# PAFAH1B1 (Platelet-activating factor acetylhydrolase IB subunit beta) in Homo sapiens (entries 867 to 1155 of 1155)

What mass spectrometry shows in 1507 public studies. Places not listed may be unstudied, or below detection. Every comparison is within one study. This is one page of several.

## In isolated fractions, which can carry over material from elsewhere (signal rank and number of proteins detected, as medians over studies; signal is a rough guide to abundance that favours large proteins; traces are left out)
angular gyrus, sarkosyl-insoluble fraction	no. 320 of 7500 (1 study)
H1703 cells, culture medium	no. 140 of 1100 (1 study)
fibroblasts, cytosol	no. 350 of 6100 (1 study)
MHCCLM3 cells, extracellular vesicles	no. 170 of 1500 (1 study)
AC16 cells, extracellular vesicles	no. 210 of 2000 (1 study)
fibroblasts, cytosol (Homo sapiens with Murine respirovirus)	no. 360 of 5900 (1 study)
cerebral cortex, sarkosyl-insoluble fraction	no. 200 of 1800 (1 study)
frontal cortex, sarkosyl-insoluble fraction	no. 240 of 2100 (1 study)
HUVEC, culture medium	no. 300 of 3100 (1 study)
IMR-90 cells, insoluble fraction	no. 460 of 7300 (1 study)
lung cancer cell lines, culture medium	no. 360 of 4100 (1 study)
trophectoderm stem cells, nanovesicles	no. 260 of 2100 (1 study)
OE21 cells, culture medium	no. 200 of 1200 (1 study)
A549 cells, late endosomes (Homo sapiens with Influenza A virus)	no. 480 of 7200 (1 study)
myotubes, culture medium	no. 280 of 2500 (1 study)
HBEC34-KT cells, culture medium	no. 410 of 5000 (1 study)
Huh7 cells, cytoplasm	no. 450 of 5700 (1 study)
MDA-MB-231 cells, culture medium	no. 320 of 2800 (2 studies, 260 to 370)
spinal cord, synaptoneurosomes	no. 440 of 5500 (1 study)
cerebral cortex, synaptoneurosomes	no. 440 of 5400 (1 study)
iPSC-derived cortical neurons, insoluble fraction	no. 340 of 3200 (1 study)
A549 cells, early endosomes (Homo sapiens with Influenza A virus)	no. 520 of 7400 (1 study)
A549 cells, culture medium	no. 340 of 2900 (2 studies, 310 to 380)
brain microvascular endothelial cells, extracellular vesicles	no. 350 of 2900 (1 study)
N/TERT keratinocytes, cell surface	no. 350 of 2800 (1 study)
cancer-associated myofibroblasts, culture medium	no. 210 of 1000 (1 study)
white matter, extracellular vesicles	no. 390 of 3500 (1 study)
SW480 cells, culture medium	no. 400 of 3700 (2 studies, 380 to 430)
cerebral organoids, extracellular vesicles	no. 250 of 1300 (1 study)
spinal cord, insoluble fraction	no. 180 of 690 (1 study)
HCT116 cells, culture medium	no. 350 of 2400 (2 studies, 290 to 400)
LS1034 cells, culture medium	no. 540 of 5700 (1 study)
KE-37 cells, centrosomes	no. 410 of 3000 (1 study)
HEK293T cells, REEP5-positive ER membrane vesicles	no. 450 of 3700 (1 study)
engineered vascular tissue, ECM-enriched extract (guanidine)	no. 670 of 7800 (1 study)
H1650 cells, culture medium	no. 200 of 730 (1 study)
Expi293F cells, extracellular vesicles	no. 400 of 2900 (1 study)
LoVo cells, culture medium	no. 350 of 2100 (1 study)
pancreatic cancer cell lines, culture medium	no. 490 of 4100 (1 study)
WI-26 fibroblasts, culture medium	no. 340 of 2000 (1 study)
retina, extracellular vesicles	no. 280 of 1300 (1 study)
PANC-1 cells, culture medium	no. 410 of 2800 (1 study)
dental pulp stem cells, culture medium	no. 380 of 2300 (1 study)
cingulate gyrus, sarkosyl-insoluble fraction	no. 260 of 1100 (1 study)
angular gyrus, Sarkosyl-soluble fraction	no. 510 of 4000 (1 study)
brain microvascular endothelial cells, culture medium	no. 330 of 1700 (1 study)
brain white matter, myelin	no. 550 of 4600 (1 study)
cancer-associated fibroblasts, culture medium	no. 530 of 4100 (1 study)
MDA-MB-468 cells, culture medium	no. 410 of 2400 (1 study)
spinal microtissues, culture medium	no. 240 of 830 (1 study)
RKO cells, culture medium	no. 390 of 2200 (1 study)
MDA-MB-231 cells, cytosol	no. 550 of 4200 (1 study)
kidney organoids, cellular fraction	no. 550 of 4100 (1 study)
Jurkat cells, extracellular vesicles	no. 480 of 3100 (2 studies, 400 to 550)
ASC52telo cells, extracellular vesicles	no. 520 of 3700 (1 study)
HNSCC cell lines, culture medium	no. 480 of 3000 (1 study)
HEK293 cells, cytosol	no. 520 of 3500 (1 study)
pancreatic ductal adenocarcinoma cells, secretome	no. 500 of 3100 (1 study)
SiHa cells, cytoplasm	no. 420 of 2200 (1 study)
neutrophils, cytosol	no. 350 of 1500 (1 study)
bone marrow mesenchymal stromal cells, culture medium	no. 400 of 1900 (1 study)
KM12L4a cells, culture medium	no. 480 of 2700 (1 study)
NCI-H2081 cells, culture medium	no. 350 of 1400 (1 study)
COLO 205 cells, culture medium	no. 440 of 2200 (1 study)
hippocampus, RIPA buffer extract	no. 600 of 4200 (1 study)
HS-5 cells, culture medium	no. 410 of 1900 (1 study)
Brodmann area 39 cortex, sarkosyl-insoluble fraction	no. 330 of 1200 (1 study)
MIA PaCa-2 cells, culture medium	no. 480 of 2600 (2 studies, 460 to 500)
HEK293F cells, cytosol	no. 520 of 2900 (1 study)
cerebral cortex, insoluble fraction	no. 330 of 1200 (1 study)
HEK293T cells, microsomes	no. 770 of 6400 (1 study)
blood, depleted of abundant proteins	no. 320 of 1100 (1 study)
HUVEC, extracellular matrix deposit	no. 400 of 1700 (1 study)
MIHA cells, extracellular vesicles	no. 410 of 1800 (1 study)
HCC4018 cells, culture medium	no. 370 of 1500 (1 study)
HIPEC cells, extracellular vesicles	no. 470 of 2200 (1 study)
glioblastoma cells, culture medium	no. 480 of 2300 (2 studies, 440 to 520)
brain microvessels, microvessels	no. 410 of 1600 (1 study)
SW480 cells, extracellular vesicles	no. 450 of 2000 (1 study)
HEK293F cells, cytoplasm	no. 770 of 5700 (1 study)
HAP1 cells, nucleus	no. 510 of 2400 (1 study)
HT-29 cells, culture medium	no. 480 of 2200 (1 study)
stem cells from human exfoliated deciduous teeth, culture medium	no. 480 of 2100 (1 study)
breast adipose tissue, extracellular vesicles	no. 500 of 2300 (1 study)
kidney organoids, extracellular matrix	no. 620 of 3500 (1 study)
colorectal cancer cell lines, culture medium	no. 670 of 4100 (1 study)
JEG-3 cells, extracellular vesicles (Homo sapiens with Zika virus)	no. 420 of 1600 (1 study)
iPSC-derived cardiac fibroblast matrix, decellularized extracellular matrix	no. 810 of 5700 (1 study)
nasal epithelial cells, mucus	no. 670 of 4000 (1 study)
keratinocytes, culture medium	no. 430 of 1600 (1 study)
bronchial epithelial cells, mucus	no. 680 of 4000 (1 study)
MDA-MB-231 cells, extracellular vesicles	no. 490 of 2100 (1 study)
foreskin fibroblasts, cytoplasm	no. 840 of 5900 (1 study)
engineered vascular tissue, soluble extract	no. 1000 of 8100 (1 study)
HIPEC cells, extracellular vesicles (Homo sapiens with Human betaherpesvirus 5)	no. 530 of 2300 (1 study)
SUIT-2 cells, culture medium	no. 480 of 1900 (1 study)
HPDE cells, culture medium	no. 490 of 2000 (1 study)
metastatic melanoma tissue, extracellular vesicles	no. 890 of 6000 (1 study)
seminal plasma, extracellular vesicles	no. 550 of 2200 (1 study)
MCF-7 cells, extracellular vesicles	no. 540 of 2100 (1 study)
BEAS-2B cells, cytoplasm	no. 730 of 3800 (1 study)
platelets, secretome	no. 520 of 1900 (1 study)
hippocampus, lysis buffer extract	no. 790 of 4300 (1 study)
COLO 205 cells, extracellular vesicles	no. 560 of 2100 (1 study)
THP-1 cells, culture medium	no. 550 of 2000 (1 study)
Caco-2 cells, culture medium	no. 580 of 2200 (1 study)
iPSC-derived astrocytes, culture medium	no. 700 of 3100 (1 study)
HCT116 cells, cytoplasm	no. 680 of 3000 (2 studies, 530 to 830)
K562 cells, lysosomal insoluble fraction	no. 750 of 3600 (1 study)
fibroblasts, organelles (Homo sapiens with Murine respirovirus)	no. 1000 of 6700 (1 study)
MOLM-14 cells, extracellular vesicles	no. 670 of 2800 (1 study)
vascular smooth muscle cells, extracellular vesicles	no. 790 of 3900 (1 study)
trophectoderm stem cells, extracellular vesicles	no. 600 of 2300 (1 study)
HEK293 cells, culture medium	no. 640 of 2500 (1 study)
LNCaP cells, extracellular vesicles	no. 800 of 3800 (1 study)
apoptotic bodies, extracellular vesicles	no. 610 of 2200 (1 study)
glioblastoma cells, mitochondria-associated membranes	no. 1100 of 7500 (1 study)
iPSC-derived astrocytes, extracellular vesicles	no. 780 of 3600 (1 study)
pancreatic stellate cells, culture medium	no. 600 of 2100 (1 study)
lung, soluble fraction	no. 630 of 2300 (1 study)
MDA-MB-231 cells, sheddome supernatant	no. 600 of 2100 (1 study)
MEG-01 cells, secretome	no. 650 of 2300 (1 study)
K562 cells, NP-40-soluble fraction	no. 1000 of 5400 (1 study)
PANC-1 cells, extracellular vesicles	no. 720 of 2500 (1 study)
SH-SY5Y cells, mitochondria	no. 790 of 3000 (1 study)
IMR-90 cells, soluble fraction	no. 1200 of 7100 (1 study)
T128 cells, cell surface	no. 790 of 2800 (1 study)
BEAS-2B cells, nucleus	no. 920 of 3600 (1 study)
virions (Human betaherpesvirus 5 with Homo sapiens)	no. 820 of 2800 (1 study)
K562 cells, lysosomes	no. 960 of 3700 (1 study)
fibroblasts, organelles	no. 1300 of 6700 (1 study)
HEK293T cells, extracellular vesicles	no. 1000 of 4200 (1 study)
HEK293 cells, soluble fraction	no. 1000 of 4200 (1 study)
naive pluripotent stem cells, chromatin	no. 1200 of 5600 (1 study)
16HBE14o- cells, microvesicles	no. 990 of 3800 (1 study)
colorectal cancer organoids, culture medium	no. 1000 of 3700 (1 study)
retina, RIPA buffer extract	no. 1200 of 4600 (1 study)
SU-DHL-5 cells, chromatin	no. 1000 of 3400 (1 study)
neuroblastoma xenograft, plasma membrane	no. 1200 of 4400 (1 study)
LAPC-4 cells, extracellular vesicles	no. 1300 of 5600 (1 study)
BLaER1 cells, chromatin	no. 1200 of 4800 (1 study)
NGP cells, plasma membrane	no. 1300 of 5500 (1 study)
retina, lysis buffer extract	no. 1200 of 4400 (1 study)
16HBE14o- cells, microvesicles (Homo sapiens with Mycobacteroides abscessus)	no. 1400 of 4500 (1 study)
cerebral cortex, microvessels	no. 1700 of 6100 (1 study)

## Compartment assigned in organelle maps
cytosol	HFFF2 cells, HaCaT cells, A549 cells
cytoplasm	MRC-5 cells, fibroblasts

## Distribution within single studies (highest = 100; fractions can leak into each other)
BT-20 cells 100, SUM149PT cells 80, HCC1143 cells 72, MDA-MB-157 cells 69, down to MCF7 cells 46
cortical neurons 100, neural progenitor cells 29, induced pluripotent stem cells 26
liver sinusoidal endothelial cells 100, hepatic stellate cells 79, Kupffer cells 73, hepatocytes 32
ECRF24 cells 100, A-498 cells 85, Caki-2 cells 78, ACHN cells 76, down to Caki-1 cells 41
MV4-11 cells 100, SET-2 cells 92, UT-7 cells 87, RS4;11 cells 84, down to PLB-985 cells 35
TT cells 100, COR-L24 cells 83, SU.86.86 cells 54, KYSE-270 cells 35
foreskin fibroblasts 100, 2102Ep cells 70, embryonic stem cells 39
fractions of trophectoderm stem cells: nanovesicles 100, extracellular vesicles 42, whole 41
CAL-33 cells 100, Jurkat cells 91, HEK293T cells 62, SK-N-AS cells 47
RPE1 cells 100, HCT116 cells 84, HEK293T cells 77, U2OS cells 54
SNU-387 cells 100, HLF cells 100, HuH-1 cells 100, PH5CH hepatocytes 89, down to HepG2 cells 39
NCI-H1975 cells 100, BLM cells 90, LPS141 cells 84, NCI-H2030 cells 81, down to Jurkat cells 33
AsPC-1 cells 100, PANC-1 cells 81, MIA PaCa-2 cells 58, SW1990 cells 58, down to Panc 10.05 cells 39
HuH-1 cells 100, HLF cells 99, SNU-387 cells 99, PH5CM-LTb1 cells 93, down to HepG2 cells 39
NCI-H23 cells culture medium 100, NCI-H1975 cells culture medium 54, NCI-H1437 cells culture medium 41
KURAMOCHI cells 100, ES-2 cells 76, A2780 cells 66, IGROV1 cells 65, down to CaOV3 cells 43
red blood cells 100, reticulocytes 56, bone marrow reticulocytes 39
fractions of neural stem cells: cytosol 100, whole 91, nucleus 30

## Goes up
PeS-9 (4 µM, 48 h) vs DMSO vehicle [human 22Rv1 prostate cancer cells]: 2× (n=3)
activated platelet-rich plasma vs platelet-poor plasma [blood plasma fractions of elderly patients after depletion of abundant proteins]: 2.8× (n=32)
RS-35d (20 µM, 24 h) vs DMSO vehicle [human BxPC-3 pancreatic ductal adenocarcinoma cells]: 1.7× (n=3)
SARS-CoV-2 infection (24 h) vs mock [human Calu-3 cells]: 1.8× (n=3)
day 43 vs day 0 of differentiation [human cerebral organoids derived from stem cells]: 1.6× (n=4)
day 70 vs day 0 of differentiation [human cerebral organoids derived from stem cells]: 2.2× (n=4)
day 120 vs day 0 of differentiation [human cerebral organoids derived from stem cells]: 2.3× (n=4)
subarachnoid hemorrhage vs control [cerebrospinal fluid from human patients]: 2.3× (n=4)
neurons vs neural progenitor cells [cortical neurons differentiated from human induced pluripotent stem cells vs neural progenitor cells differentiated from human induced pluripotent stem cells]: 3.4× (n=6)
cortical organoids (IDMA medium) vs undifferentiated iPSCs [10-week cortical organoids differentiated from human induced pluripotent stem cells vs human induced pluripotent stem cells (UCLiOO017-A-1 line)]: 3.8× (n=3)
cortical organoids (BrainPhys medium) vs undifferentiated iPSCs [10-week cortical organoids differentiated from human induced pluripotent stem cells vs human induced pluripotent stem cells (UCLiOO017-A-1 line)]: 3.5× (n=3)
14 days of differentiation (PBS) vs undifferentiated [human neural stem cells differentiated in culture for 14 days vs human neural stem cells in culture]: 2.1× (n=3)
V8 protease (24 h) vs vehicle control [culture medium of human HaCaT keratinocytes]: 2.4× (n=5)
MG132 vs DMSO in cysteine-free medium [human HEK293T cells]: 2.1× (n=4)
day 7 vs day 0 of differentiation [human imBMEP-A immortalized bone marrow erythroid progenitor cells]: 1.7× (n=8)
Ngn2-induced neurons (18 days) vs hiPSCs [human hiPSC-derived Ngn2-induced neurons vs human hiPSCs]: 3.6× (n=2)
day 8 vs day 0 of neuronal differentiation [H9 human embryonic stem cells differentiating into induced neurons by NGN2 induction]: 1.7× (n=2)
day 10 vs day 0 of neuronal differentiation [H9 human embryonic stem cells differentiating into induced neurons by NGN2 induction]: 2× (n=2)
day 12 vs day 0 of neuronal differentiation [H9 human embryonic stem cells differentiating into induced neurons by NGN2 induction]: 1.9× (n=2)
ATG12 knockout vs wild type [day-12 induced neurons derived from human H9 embryonic stem cells]: 1.3× (n=3)
9 days of differentiation vs undifferentiated iPSCs [human iPSC-derived NGN2-induced glial-free excitatory neurons (igNeurons) differentiated from iPSCs]: 4.4× (n=3)
day 40 neurons vs undifferentiated iPSCs [human iPSC-derived NGN2-induced glial-free excitatory neurons (igNeurons) differentiated from iPSCs]: 6.7× (n=3)
day 7 of neuronal induction vs undifferentiated iPSCs [human iPSC-derived cells carrying doxycycline-inducible NGN2, cultured feeder-free]: 3.7× (n=3)
day 14 of neuronal induction vs undifferentiated iPSCs [human iPSC-derived cells carrying doxycycline-inducible NGN2, cultured feeder-free]: 3.3× (n=3)
day 60 vs day 5 of maturation, cTnC D65A mutant [human iPSC-derived cardiomyocytes]: 2.3× (n=3)
day 7 of neuronal differentiation vs undifferentiated iPSCs [human KOLF2.1J iPSCs differentiated into neurons in culture]: 2.4× (n=5)
day 10 of neuronal differentiation vs undifferentiated iPSCs [human KOLF2.1J iPSCs differentiated into neurons in culture]: 3.1× (n=5)
day 14 of neuronal differentiation vs undifferentiated iPSCs [human KOLF2.1J iPSCs differentiated into neurons in culture]: 3.2× (n=5)
day 21 of neuronal differentiation vs undifferentiated iPSCs [human KOLF2.1J iPSCs differentiated into neurons in culture]: 3.7× (n=5)
day 28 of neuronal differentiation vs undifferentiated iPSCs [human KOLF2.1J iPSCs differentiated into neurons in culture]: 3.8× (n=5)
day 5 vs day 0 of doxycycline-induced NGN3 differentiation [human NGN3-inducible iPSC-derived neurons (NGN3m line) differentiated in culture]: 2× (n=3)
day 5 vs day 3 of doxycycline-induced NGN3 differentiation [human NGN3-inducible iPSC-derived neurons (NGN3m line) differentiated in culture]: 1.7× (n=3)
apical-out suspension culture vs Matrigel culture, both in differentiation medium for 6 days [human jejunal enteroids derived from adult stem cells]: 1.8× (n=4)
chronic BRAF-inhibitor resistant vs parental, both DMSO-treated [human K029A melanoma cells]: 1.5× (n=3)
severe alcohol-related hepatitis vs healthy liver [RIPA-soluble protein fraction of human liver tissue]: 1.6× (n=11)
severe alcohol-related hepatitis vs healthy liver [RIPA-insoluble protein fraction of human liver tissue]: 2× (n=11)
day 15 of differentiation vs day 0, wild type [human LUHMES cells differentiated towards neurons in culture]: 3.7× (n=3)
TGF-β1 (10 days) vs untreated [human MCF10A cells]: 1.3× (n=2)
differentiation time point 10 vs time point 1 [human iPSC-derived patterned motor neurons]: 2.7× (n=2)
3D neurosphere culture vs 2D monolayer culture [iPSC-derived neural stem cells from human donors]: 1.4× (n=5)
day 21 neural stem cells vs day 0 iPSCs [3D neural stem cell spheroids derived from human SBAD2 iPSCs by neural induction vs human SBAD2 induced pluripotent stem cells]: 2× (n=5)
long-term zinc treatment vs untreated [human PC-3 prostate cancer cells]: 1.6× (n=3)
erythrocytes vs circulating reticulocytes [human erythrocytes isolated from peripheral blood vs human circulating reticulocytes isolated from peripheral blood]: 1.9× (n=4)
day 8 vs day 0 of neuronal induction, 2D culture [human ReNcell neural stem cells differentiated into neurons]: 1.5× (n=2)
day 18 vs day 0 of neuronal induction, 2D culture [human ReNcell neural stem cells differentiated into neurons]: 1.4× (n=2)
lesional vs normally looking skin of psoriasis patients [skin biopsies of human volunteers and psoriasis patients]: 1.6× (n=5)
4 days vs 0 min of differentiation [human pluripotent stem cells differentiating into cerebral organoids]: 1.3× (n=4)
8 days vs 0 min of differentiation [human pluripotent stem cells differentiating into cerebral organoids]: 1.4× (n=4)
MZ1-resistant vs parental [human SUM159 breast cancer cells]: 1.9× (n=4)
hypospermatogenesis vs obstructive azoospermia with normal spermatogenesis [formalin-fixed paraffin-embedded testis biopsies from men with azoospermia]: 1.8× (n=9)
Sertoli cell only syndrome vs obstructive azoospermia with normal spermatogenesis [formalin-fixed paraffin-embedded testis biopsies from men with azoospermia]: 2.6× (n=9)
reconditioning with whole blood vs decellularized [tissue-engineered human veins]: 2.3× (n=15)

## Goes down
22Rv1 prostate cancer cells vs benign RWPE-1 cells, both in MEM [human 22Rv1 prostate cancer cells vs human RWPE-1 benign prostate epithelial cells]: 1.7× (n=3)
CR-1-31-B (10 nM, 36 h) vs DMSO [human A375 melanoma cells]: 1.7× (n=4)
HIV-1 and SARS-CoV-2 co-infection vs mock [primary human brain astrocytes cultured from healthy cortical tissue]: 1.4× (n=3)
EBV infection (4 days) vs uninfected [primary B cells isolated from human peripheral blood and cultured]: 1.3× (n=3)
EBV infection (7 days) vs uninfected [primary B cells isolated from human peripheral blood and cultured]: 1.4× (n=3)
EBV infection (14 days) vs uninfected [primary B cells isolated from human peripheral blood and cultured]: 1.4× (n=3)
EBV infection (28 days) vs uninfected [primary B cells isolated from human peripheral blood and cultured]: 1.3× (n=3)
adipogenic differentiation (14 days) vs undifferentiated [human bone marrow-derived mesenchymal stromal cells expanded in culture]: 1.8× (n=5)
STM METTL3 inhibitor vs DMSO [secreted proteins in conditioned medium of cultured human cells]: 1.4× (n=4)
3D bioreactor vs 2D plate culture, supermeres [conditioned medium of human DiFi colorectal cancer cells]: 4.7× (n=3)
cPDS vs untreated [human HEK293T cells]: 1.5× (n=5)
50 µM mitragynine (24 h) vs DMSO vehicle [human HT-29 colorectal adenocarcinoma cells]: 1.6× (n=5)
FAM134A/B/C, TEX264 and CCPG1 quintuple knockout vs wild type [day-12 induced neurons derived from human H9 embryonic stem cells]: 1.3× (n=3)
JC polyomavirus infection (day 21) vs mock infection [small extracellular vesicles from the supernatant of human iPSC-derived astrocytes]: 1.5× (n=4)
day 11 of differentiation vs day 0 iPSCs [human Ff-I01 iPSCs differentiated into hepatocyte-like cells in 2D culture]: 1.6× (n=3)
day 13 of differentiation vs day 0 iPSCs [human Ff-I01 iPSCs differentiated into hepatocyte-like cells in 2D culture]: 1.8× (n=3)
day 17 of differentiation vs day 0 iPSCs [human Ff-I01 iPSCs differentiated into hepatocyte-like cells in 2D culture]: 2.3× (n=2)
day 21 of differentiation vs day 0 iPSCs [human Ff-I01 iPSCs differentiated into hepatocyte-like cells in 2D culture]: 1.6× (n=3)
hepatocellular carcinoma vs intrahepatic cholangiocarcinoma on normal liver [fresh-frozen tumour tissue from patients with liver or bile duct cancers]: 2.5× (n=6)
LNCaP prostate cancer cells vs benign RWPE-1 cells, both in MEM [human LNCaP prostate cancer cells vs human RWPE-1 benign prostate epithelial cells]: 1.8× (n=3)
formalin-fixed paraffin-embedded vs fresh frozen preservation [WHO grade I meningioma tumour tissue from patients]: 1.8× (n=8)
5 uM brequinar (24 h) vs DMSO [human PaTu-8988T pancreatic cancer cells]: 1.4× (n=3)
ST8Sia2 siRNA silencing vs transfection reagent alone, both infected with T. cruzi [human SH-SY5Y neuroblastoma cells infected with Trypanosoma cruzi]: 1.8× (n=3)
oxaliplatin vs untreated, both with OGT knockdown [human SW620 colorectal cancer cells]: 2× (n=3)
TNF plus cycloheximide (24 h) vs before treatment [culture supernatant of human THP-1 cells]: 2.2× (n=4)
CPSF6 knockdown vs non-silencing control, both at 39 °C [human U-2 OS osteosarcoma cells]: 1.5× (n=4)

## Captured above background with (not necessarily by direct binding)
FLAG-AK2 pull-down vs empty vector pull-down, both SDA crosslinked in cells [anti-FLAG pull-downs from human 293 cells transfected with FLAG-AK2 vs anti-FLAG pull-downs from human 293 cells transfected with empty vector]: 2.4× (n=3)
HA-SARS-CoV-2 ORF3 pull-down vs control pull-down [anti-HA pull-downs from human A549 cells expressing HA-tagged viral proteins]: 2.3× (n=4)
TCL1A antibody pull-down vs IgG isotype control [immunoprecipitates from human chronic lymphocytic leukemia cells vs immunoprecipitates from human B-cell lysates]: quantified only in CLL TCL1A IP (n=3)
hydroxylamine-treated (S-palmitoylated protein enrichment) vs no hydroxylamine control [acyl-biotin exchange streptavidin pull-downs from human HEK293 cells]: quantified only in hydroxylamine (n=4)
SFB-FAM134B pull-down vs SFB-empty pull-down, both with non-targeting siRNA [pull-downs of SFB-tagged proteins from human HEK293T cells]: 2.1× (n=3)
oligo-pS94-NME1 bait vs pS94-NME1 bait [NME1 pull-downs from human HEK293T cell lysate]: 2.1× (n=4, technical repeats)
oligo-pS94-NME1 bait vs unphosphorylated NME1 bait [NME1 pull-downs from human HEK293T cell lysate]: 2.1× (n=4, technical repeats)
BirA*-KRasG12V pull-down vs BirA* alone, cells on plastic dishes [streptavidin pull-downs from a human pancreatic cell line (KP4, Suit-2 or h6c7) expressing BirA* constructs]: 2× (n=3)
OB-b3 probe vs parent compound OB-b alone [streptavidin-type (NeutrAvidin) enrichment of probe-labelled proteins from human SJSA-1 cells]: quantified only in probe (n=4)
Flag-Tet2CD pull-down vs empty vector pull-down [anti-FLAG pull-downs from human SW480 colon cancer cells]: quantified only in SW480 Tet2CD (n=3, technical repeats)

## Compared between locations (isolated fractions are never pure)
nucleus vs cytosol, resting cells [Homo sapiens CD4+ T cells]: 4× lower (n=3)
membrane/organelle fraction vs cytosol, resting cells [Homo sapiens CD4+ T cells]: 3× lower (n=3)
isolated cerebral vessels vs bulk cortical tissue [cortical brain tissue of healthy adult humans]: 5.5× lower (n=4)
nucleus vs cytoplasm in mock-infected cells [Homo sapiens cultured cells]: 14× lower (n=4)
supermeres vs extracellular vesicle pellet, 3D culture [conditioned medium of human DiFi colorectal cancer cells]: 4.3× lower (n=3)
embryonic stem cells vs foreskin fibroblasts [Homo sapiens]: 2.3× lower (n=3)
fibroblastic foci vs IPF alveoli [laser-capture microdissected formalin-fixed lung tissue from humans]: 3.8× higher (n=12)
fibroblasts vs iPSCs [Homo sapiens]: 1.4× higher (n=3)
foreskin fibroblasts vs HS980 embryonic stem cells [Homo sapiens]: 1.5× higher (n=3)
nuclear vs cytoplasmic fraction, mock-infected [Homo sapiens foreskin fibroblasts]: 4.2× lower (n=3)
nuclear fraction vs cytoplasmic fraction [Homo sapiens HEK293F cells]: 2.4× lower (n=4)
microsomes vs cell lysate [human HEK293T cells expressing cleavable epitope-tagged SEC61b]: 1.5× lower (n=3)
hepatic stellate cells vs hepatocytes [Homo sapiens]: 2.6× higher (n=3)
HepG2 cells vs PH5CH hepatocytes [Homo sapiens]: 2.3× lower (n=3)
HT-29 cells vs iPSCs [Homo sapiens]: 1.3× lower (n=3)
neurites vs somata, wild-type ZNF804A [Homo sapiens iPSC-derived cortical neurons]: 1.7× higher (n=5)
100,000 g pellet vs 10,000 g pellet [extracellular vesicles from conditioned medium of human Jurkat cells]: 1.5× lower (n=3)
KURAMOCHI vs OVSAHO cells [Homo sapiens]: 1.9× higher (n=6)
KURAMOCHI vs NIHOVCAR3 cells [Homo sapiens]: 2× higher (n=6)
KURAMOCHI vs CAOV3 cells [Homo sapiens]: 2.3× higher (n=6)
liver sinusoidal endothelial cells vs hepatocytes [Homo sapiens]: 3.1× higher (n=3)
blood vessels vs alveoli [laser-microdissected formalin-fixed paraffin-embedded lung sections from people with idiopathic pulmonary fibrosis]: 2.2× lower (n=3)
MCF-7 vs HEK293 cells [Homo sapiens]: 2.5× lower (n=3)
extracellular vesicle fraction vs soluble factor fraction [serum-free conditioned medium of human MRC5 lung fibroblasts]: 2.5× lower (n=5)
nucleus vs whole cell input [human neural stem cells]: 2.8× lower (n=4)
nucleus vs cytosol [human neural stem cells]: 3.4× lower (n=4)
hSYN1::dTomato+ neurons vs SOX2::EGFP+ progenitors at day 40 [Homo sapiens]: 1.6× higher (n=3)
hSYN1::dTomato+ neurons vs SOX2::EGFP+ progenitors at day 120 [Homo sapiens]: 1.4× higher (n=3)
stroma vs tumor epithelium [Homo sapiens]: 1.7× higher (n=15)
large extracellular vesicles vs cell lysate [human SW480 colorectal cancer cells]: 2.2× higher (n=3)
small membrane-bound remnants vs cell lysate [human SW480 colorectal cancer cells]: 3.3× higher (n=3)
small membrane-bound remnants vs cell lysate [human SW620 colorectal cancer cells]: 2× higher (n=3)
extruded nanovesicles vs whole cell lysate [Homo sapiens trophectoderm stem cells]: 2.1× higher (n=5)

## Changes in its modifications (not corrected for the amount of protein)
K368 acetylation (P43034): HDAC3 knockout with catalytically inactive HDAC3 vs wild type [human HAP1 cells]: 1.3× lower (n=3)
K53 acetylation (P43034): HDAC3 knockout with catalytically inactive HDAC3 vs wild type [human HAP1 cells]: 1.3× lower (n=3)
Y28 phosphotyrosine (P43034): CRP-XL (10 µg/ml, 5 min) vs resting [washed blood platelets from healthy adult volunteers]: 1.6× lower (n=5)